Enolase (eno), Rhizobium favelukesii [W6RV97]

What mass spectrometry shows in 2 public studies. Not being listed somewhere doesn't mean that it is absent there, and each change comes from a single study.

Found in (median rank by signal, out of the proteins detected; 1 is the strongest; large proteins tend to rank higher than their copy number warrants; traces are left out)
- cultured cells	no. 75 of 3300 (1 study)

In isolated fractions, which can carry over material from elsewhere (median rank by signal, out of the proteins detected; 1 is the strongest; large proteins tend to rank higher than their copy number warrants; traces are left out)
- cultured cells, cytosol	no. 23 of 1800 (1 study)
- cultured cells, culture medium	no. 150 of 1000 (1 study)
- cultured cells, membranes	no. 320 of 2800 (1 study)